Title: Plin2 Perilipin in Rattus norvegicus

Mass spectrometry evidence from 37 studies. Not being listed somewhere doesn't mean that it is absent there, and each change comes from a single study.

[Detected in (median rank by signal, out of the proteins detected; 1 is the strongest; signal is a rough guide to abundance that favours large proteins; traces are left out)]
* liver microtissues; rank 430 of 880 (1 study)
* cultured neuronal cells; rank 1300 of 6300 (1 study)
* neurointermediate lobe of pituitary; rank 1500 of 7400 (2 studies, 1400 to 1600)
* Sertoli cells; rank 1200 of 4400 (1 study)
* left ventricle; rank 1400 of 5400 (1 study)
* right ventricle; rank 1500 of 5300 (1 study)
* PC12 cells; rank 1500 of 3900 (1 study)
* primary hepatocytes; rank 1200 of 2200 (1 study)
* liver; rank 1600 of 3700 (7 studies, 510 to 2900)
* heart; rank 1700 of 4400 (7 studies, 930 to 2900)
* primitive heart tube; rank 2200 of 7100 (1 study)
* ovary; rank 1400 of 2400 (1 study)
* heart left ventricle; rank 1800 of 3400 (3 studies, 880 to 1900)
* cardiomyocytes; rank 2200 of 4700 (2 studies, 2100 to 2200)
* oligodendrocyte precursor cells; rank 1800 of 3400 (1 study)
* atrial cardiomyocytes; rank 2100 of 4400 (1 study)
* heart primordium; rank 2900 of 7200 (1 study)
* cardiomyocyte-neuron co-culture; rank 1700 of 2500 (1 study)
* bone marrow mesenchymal stromal cells; rank 3400 of 7300 (1 study)
* right atrium; rank 3400 of 5700 (1 study)
* left atrium; rank 3600 of 5600 (1 study)

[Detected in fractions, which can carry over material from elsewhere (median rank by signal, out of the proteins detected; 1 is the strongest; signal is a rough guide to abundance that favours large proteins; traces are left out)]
* right ventricle, mitochondria; rank 550 of 2500 (1 study)

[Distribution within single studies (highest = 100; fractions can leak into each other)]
* left ventricle 100, right ventricle 92, left atrium 17, right atrium 13

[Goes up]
* pregnancy (day 18 of gestation) vs non-pregnant, in liver of adult female Wistar rats: 2.6× (n=7)
* iE-DAP with CDX vs iE-DAP alone, in rat alveolar macrophage NR8383 cells: 2.9× (n=4)
* 6 days of differentiation vs undifferentiated, in primary oligodendrocyte precursor cells from neonatal rat cortex, differentiated in culture: 2.7× (n=2)
* 3D spheroid culture vs 2D monolayer culture, in primary cells from DMBA-induced mammary tumours of female Wistar rats, expanded in culture: 9.4× (n=5)

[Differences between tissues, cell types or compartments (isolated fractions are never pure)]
* defect callus with scaffold vs contralateral bone, diabetic rats, 21 days, in femoral bone tissue of rats: 1.5× higher (n=4)
* left atrium vs left ventricle, in heart tissue of rats: 5.8× lower (n=3)
* right atrium vs right ventricle, in heart tissue of rats: 6.1× lower (n=3)
* leg muscle vs kidney, in Rattus norvegicus: 2.5× higher (n=4)